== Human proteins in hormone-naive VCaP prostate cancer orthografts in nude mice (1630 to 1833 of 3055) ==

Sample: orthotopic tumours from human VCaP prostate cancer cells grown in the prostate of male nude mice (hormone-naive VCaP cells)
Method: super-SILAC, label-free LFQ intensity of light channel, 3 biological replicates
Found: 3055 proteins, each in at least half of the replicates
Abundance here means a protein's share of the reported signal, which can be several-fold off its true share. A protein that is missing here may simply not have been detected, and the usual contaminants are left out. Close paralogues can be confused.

1630. ABCD3 (ATP-binding cassette sub-family D member 3): 86 ppm
1631. CAPN5 (Calpain-5): 86 ppm
1632. IDE (Insulin-degrading enzyme): 86 ppm
1633. EARS2 (Nondiscriminating glutamyl-tRNA synthetase EARS2, mitochondrial): 86 ppm
1634. RALGAPA2 (Ral GTPase-activating protein subunit alpha-2): 86 ppm
1635. USP47 (Ubiquitin carboxyl-terminal hydrolase 47): 86 ppm
1636. PPID (Peptidyl-prolyl cis-trans isomerase D): 85 ppm
1637. EMC2 (ER membrane protein complex subunit 2): 85 ppm
1638. NFKB1 (Nuclear factor NF-kappa-B p105 subunit): 85 ppm
1639. NAGLU (Alpha-N-acetylglucosaminidase): 85 ppm
1640. PRIM1 (DNA primase small subunit): 85 ppm
1641. YKT6 (Synaptobrevin homolog YKT6): 85 ppm
1642. NMD3 (60S ribosomal export protein NMD3): 85 ppm
1643. EXOSC2 (Exosome complex component RRP4): 85 ppm
1644. STBD1 (Starch-binding domain-containing protein 1): 85 ppm
1645. TRMT61A (tRNA (adenine(58)-N(1))-methyltransferase catalytic subunit TRMT61A): 85 ppm
1646. PLPP5 (Phospholipid phosphatase 5): 85 ppm
1647. CASZ1 (Zinc finger protein castor homolog 1): 85 ppm
1648. EIF2S2 (Eukaryotic translation initiation factor 2 subunit 2): 85 ppm
1649. RALA (Ras-related protein Ral-A): 85 ppm
1650. D7RF68 (non-specific serine/threonine protein kinase): 85 ppm
1651. PBRM1 (Protein polybromo-1): 85 ppm
1652. SEPTIN10 (Septin-10): 84 ppm
1653. RETSAT (All-trans-retinol 13,14-reductase): 84 ppm
1654. NCAPH (Condensin complex subunit 2): 84 ppm
1655. HIP1 (Huntingtin-interacting protein 1): 84 ppm
1656. CNOT3 (CCR4-NOT transcription complex subunit 3): 84 ppm
1657. MBOAT7 (Membrane-bound acylglycerophosphatidylinositol O-acyltransferase MBOAT7): 84 ppm
1658. WAPL (Wings apart-like protein homolog): 84 ppm
1659. SEPTIN9 (Septin-9): 84 ppm
1660. NUBP1 (Cytosolic Fe-S cluster assembly factor NUBP1): 84 ppm
1661. MRPL51 (Large ribosomal subunit protein mL51): 84 ppm
1662. CDK4 (Cyclin-dependent kinase 4): 84 ppm
1663. GNL1 (Guanine nucleotide-binding protein-like 1): 84 ppm
1664. FAM91A1 (Protein FAM91A1): 84 ppm
1665. TXNRD1 (Thioredoxin reductase 1, cytoplasmic): 84 ppm
1666. IRF2BP2 (Interferon regulatory factor 2-binding protein 2): 83 ppm
1667. DHRS13 (Dehydrogenase/reductase SDR family member 13): 83 ppm
1668. NDUFV3 (NADH dehydrogenase [ubiquinone] flavoprotein 3, mitochondrial): 83 ppm
1669. BAG1 (BAG family molecular chaperone regulator 1): 83 ppm
1670. LRATD2 (Protein LRATD2): 83 ppm
1671. NIBAN1 (Protein Niban 1): 83 ppm
1672. DCAF16 (DDB1- and CUL4-associated factor 16): 83 ppm
1673. COG1 (Conserved oligomeric Golgi complex subunit 1): 83 ppm
1674. UGP2 (UTP--glucose-1-phosphate uridylyltransferase): 82 ppm
1675. Q53G79 (Carnitine O-palmitoyltransferase 2, mitochondrial): 82 ppm
1676. ASL (Argininosuccinate lyase): 82 ppm
1677. KDM2A (Lysine-specific demethylase 2A): 82 ppm
1678. EML4 (Echinoderm microtubule-associated protein-like 4): 82 ppm
1679. ERAL1 (GTPase Era, mitochondrial): 82 ppm
1680. COIL (Coilin): 82 ppm
1681. APLP2 (Amyloid beta precursor like protein 2): 82 ppm
1682. RHOT2 (Mitochondrial Rho GTPase 2): 81 ppm
1683. GNA13 (Guanine nucleotide-binding protein subunit alpha-13): 81 ppm
1684. ASCC3 (Activating signal cointegrator 1 complex subunit 3): 81 ppm
1685. SEC24A (Protein transport protein Sec24A): 81 ppm
1686. ARFGEF2 (Brefeldin A-inhibited guanine nucleotide-exchange protein 2): 81 ppm
1687. KIAA1671 (Uncharacterized protein KIAA1671): 81 ppm
1688. ATP5PF (ATP synthase peripheral stalk subunit F6, mitochondrial): 81 ppm
1689. SCML2 (Sex comb on midleg-like protein 2): 80 ppm
1690. ENOSF1 (Mitochondrial enolase superfamily member 1): 80 ppm
1691. ALDH1A3 (Retinaldehyde dehydrogenase 3): 80 ppm
1692. STAT1 (Signal transducer and activator of transcription 1-alpha/beta): 80 ppm
1693. AVEN (Cell death regulator Aven): 80 ppm
1694. GRPEL1 (GrpE protein homolog 1, mitochondrial): 80 ppm
1695. PTRH2 (Peptidyl-tRNA hydrolase 2, mitochondrial): 79 ppm
1696. IMP3 (U3 small nucleolar ribonucleoprotein protein IMP3): 79 ppm
1697. TFG (Protein TFG): 79 ppm
1698. AGPAT5 (1-acyl-sn-glycerol-3-phosphate acyltransferase epsilon): 79 ppm
1699. SPINDOC (Spindlin interactor and repressor of chromatin-binding protein): 79 ppm
1700. KLC2 (Kinesin light chain 2): 79 ppm
1701. MYO18A (Unconventional myosin-XVIIIa): 79 ppm
1702. GAK (Cyclin-G-associated kinase): 79 ppm
1703. SCD (Stearoyl-CoA desaturase): 79 ppm
1704. AKAP17A (A-kinase anchor protein 17A): 79 ppm
1705. HBS1L (HBS1-like protein): 79 ppm
1706. RAI14 (Ankycorbin): 79 ppm
1707. GLMN (Glomulin): 79 ppm
1708. MYDGF (Myeloid-derived growth factor): 79 ppm
1709. GET4 (Golgi to ER traffic protein 4 homolog): 79 ppm
1710. APPL1 (DCC-interacting protein 13-alpha): 79 ppm
1711. PSMB8 (Proteasome subunit beta type-8): 78 ppm
1712. COPG2 (Coatomer subunit gamma-2): 78 ppm
1713. TATDN1 (Deoxyribonuclease TATDN1): 78 ppm
1714. PNN (Pinin): 78 ppm
1715. POP1 (Ribonucleases P/MRP protein subunit POP1): 78 ppm
1716. MECP2 (Methyl-CpG-binding protein 2): 78 ppm
1717. VPS35 (Vacuolar protein sorting-associated protein 35): 78 ppm
1718. SPPL2A (Signal peptide peptidase-like 2A): 78 ppm
1719. NOB1 (RNA-binding protein NOB1): 78 ppm
1720. NDUFAF4 (NADH dehydrogenase [ubiquinone] 1 alpha subcomplex assembly factor 4): 78 ppm
1721. FIBP (Acidic fibroblast growth factor intracellular-binding protein): 78 ppm
1722. CASP2 (Caspase-2): 78 ppm
1723. MGMT (Methylated-DNA--protein-cysteine methyltransferase): 78 ppm
1724. INTS3 (Integrator complex subunit 3): 78 ppm
1725. TDRKH (Tudor and KH domain-containing protein): 78 ppm
1726. PTGR1 (Prostaglandin reductase 1): 77 ppm
1727. TDP1 (Tyrosyl-DNA phosphodiesterase 1): 77 ppm
1728. SCPEP1 (Retinoid-inducible serine carboxypeptidase): 77 ppm
1729. RABL3 (Rab-like protein 3): 77 ppm
1730. TES (Testin): 77 ppm
1731. LIMD1 (LIM domain-containing protein 1): 77 ppm
1732. USP19 (Ubiquitin carboxyl-terminal hydrolase 19): 77 ppm
1733. PPP6R1 (Serine/threonine-protein phosphatase 6 regulatory subunit 1): 77 ppm
1734. PRPSAP2 (Phosphoribosyl pyrophosphate synthase-associated protein 2): 77 ppm
1735. RPF2 (Ribosome production factor 2 homolog): 77 ppm
1736. DCTN3 (Dynactin subunit 3): 77 ppm
1737. MTMR1 (Phosphatidylinositol-3-phosphate phosphatase MTMR1): 77 ppm
1738. DDX55 (ATP-dependent RNA helicase DDX55): 77 ppm
1739. PGRMC2 (Membrane-associated progesterone receptor component 2): 76 ppm
1740. HTATSF1 (17S U2 SnRNP complex component HTATSF1): 76 ppm
1741. ZPR1 (Zinc finger protein ZPR1): 76 ppm
1742. NOL9 (Polynucleotide 5'-hydroxyl-kinase NOL9): 76 ppm
1743. REPS2 (RalBP1-associated Eps domain-containing protein 2): 76 ppm
1744. NUP37 (Nucleoporin Nup37): 76 ppm
1745. STK39 (STE20/SPS1-related proline-alanine-rich protein kinase): 76 ppm
1746. TPD52L1 (Tumor protein D53): 76 ppm
1747. ATXN2 (Ataxin-2): 76 ppm
1748. OCRL (Inositol polyphosphate 5-phosphatase OCRL): 76 ppm
1749. GYS1 (Glycogen [starch] synthase, muscle): 76 ppm
1750. ZCCHC8 (Zinc finger CCHC domain-containing protein 8): 76 ppm
1751. PPAN (Suppressor of SWI4 1 homolog): 76 ppm
1752. AFTPH (Aftiphilin): 75 ppm
1753. NVL (Nuclear valosin-containing protein-like): 75 ppm
1754. TBXAS1 (Thromboxane-A synthase): 75 ppm
1755. RPA3 (Replication protein A 14 kDa subunit): 75 ppm
1756. ACSF3 (Malonate--CoA ligase ACSF3, mitochondrial): 75 ppm
1757. ELMOD2 (ELMO domain-containing protein 2): 75 ppm
1758. ARFIP2 (Arfaptin-2): 75 ppm
1759. TST (Thiosulfate sulfurtransferase): 75 ppm
1760. PGGT1B (Geranylgeranyl transferase type-1 subunit beta): 75 ppm
1761. ZNF346 (Zinc finger protein 346): 74 ppm
1762. SMPDL3A (Cyclic GMP-AMP phosphodiesterase SMPDL3A): 74 ppm
1763. CHERP (Calcium homeostasis endoplasmic reticulum protein): 74 ppm
1764. SUMF2 (Inactive C-alpha-formylglycine-generating enzyme 2): 74 ppm
1765. CASP8 (Caspase-8): 74 ppm
1766. HSPA13 (Heat shock 70 kDa protein 13): 74 ppm
1767. SRBD1 (S1 RNA-binding domain-containing protein 1): 74 ppm
1768. CCDC86 (Coiled-coil domain-containing protein 86): 74 ppm
1769. TMEM192 (Transmembrane protein 192): 74 ppm
1770. PHIP (PH-interacting protein): 74 ppm
1771. DCUN1D1 (DCN1-like protein 1): 74 ppm
1772. OCLN (Occludin): 73 ppm
1773. SCYL3 (Protein-associating with the carboxyl-terminal domain of ezrin): 73 ppm
1774. DHFR (Dihydrofolate reductase): 73 ppm
1775. HSD17B6 (17-beta-hydroxysteroid dehydrogenase type 6): 73 ppm
1776. NPLOC4 (Nuclear protein localization protein 4 homolog): 73 ppm
1777. SLX9 (Ribosome biogenesis protein SLX9 homolog): 73 ppm
1778. EDC3 (Enhancer of mRNA-decapping protein 3): 73 ppm
1779. CLASP1 (CLIP-associating protein 1): 73 ppm
1780. IFRD1 (Interferon-related developmental regulator 1): 73 ppm
1781. ADO (2-aminoethanethiol dioxygenase): 72 ppm
1782. LSM14A (Protein LSM14 homolog A): 72 ppm
1783. SRFBP1 (Serum response factor-binding protein 1): 72 ppm
1784. STAMBP (STAM-binding protein): 72 ppm
1785. ALG5 (Dolichyl-phosphate beta-glucosyltransferase): 72 ppm
1786. XYLB (Xylulose kinase): 72 ppm
1787. CORO7 (Coronin-7): 72 ppm
1788. PACS1 (Phosphofurin acidic cluster sorting protein 1): 72 ppm
1789. P4HA1 (Prolyl 4-hydroxylase subunit alpha-1): 72 ppm
1790. NOTCH3 (Neurogenic locus notch homolog protein 3): 72 ppm
1791. ACP1 (Low molecular weight phosphotyrosine protein phosphatase): 72 ppm
1792. DDX20 (Probable ATP-dependent RNA helicase DDX20): 72 ppm
1793. IST1 (IST1 homolog): 72 ppm
1794. SLC25A22 (Mitochondrial glutamate carrier 1): 72 ppm
1795. COPS8 (COP9 signalosome complex subunit 8): 72 ppm
1796. HIBADH (3-hydroxyisobutyrate dehydrogenase, mitochondrial): 72 ppm
1797. STEAP2 (Metalloreductase STEAP2): 71 ppm
1798. RBM15 (RNA-binding protein 15): 71 ppm
1799. POP4 (Ribonuclease P protein subunit p29): 71 ppm
1800. ARPIN (Arpin): 71 ppm
1801. SYNJ2BP (Synaptojanin-2-binding protein): 71 ppm
1802. OCIAD1 (OCIA domain-containing protein 1): 71 ppm
1803. FAM136A (Protein FAM136A): 71 ppm
1804. HSPB1 (Heat shock protein beta-1): 71 ppm
1805. DDRGK1 (DDRGK domain-containing protein 1): 71 ppm
1806. MTA1 (Metastasis-associated protein MTA1): 71 ppm
1807. CHD4 (Chromodomain-helicase-DNA-binding protein 4): 71 ppm
1808. ADGRE5 (Adhesion G protein-coupled receptor E5): 71 ppm
1809. TMX3 (Protein disulfide-isomerase TMX3): 70 ppm
1810. FAM98C (Protein FAM98C): 70 ppm
1811. CIAPIN1 (Anamorsin): 70 ppm
1812. STX12 (Syntaxin-12): 70 ppm
1813. ARL3 (ADP-ribosylation factor-like protein 3): 70 ppm
1814. REEP6 (Receptor expression-enhancing protein 6): 70 ppm
1815. MEN1 (Menin): 70 ppm
1816. NDUFB7 (NADH dehydrogenase [ubiquinone] 1 beta subcomplex subunit 7): 70 ppm
1817. URB1 (Nucleolar pre-ribosomal-associated protein 1): 70 ppm
1818. SDR39U1 (Epimerase family protein SDR39U1): 70 ppm
1819. PML (Protein PML): 70 ppm
1820. PCID2 (PCI domain-containing protein 2): 70 ppm
1821. CLINT1 (Clathrin interactor 1): 70 ppm
1822. TFIP11 (Tuftelin-interacting protein 11): 70 ppm
1823. OPA1 (Dynamin-like GTPase OPA1, mitochondrial): 69 ppm
1824. SH3GL1 (Endophilin-A2): 69 ppm
1825. SDC1 (Syndecan-1): 69 ppm
1826. CIAO3 (Cytosolic iron-sulfur assembly component 3): 69 ppm
1827. SLC16A1 (Monocarboxylate transporter 1): 69 ppm
1828. ALAD (Delta-aminolevulinic acid dehydratase): 69 ppm
1829. LLPH (Protein LLP homolog): 69 ppm
1830. PCMT1 (Protein-L-isoaspartate(D-aspartate) O-methyltransferase): 69 ppm
1831. KIF4A (Chromosome-associated kinesin KIF4A): 69 ppm
1832. MRPS12 (Small ribosomal subunit protein uS12m): 69 ppm
1833. PEX11B (Peroxisomal membrane protein 11B): 69 ppm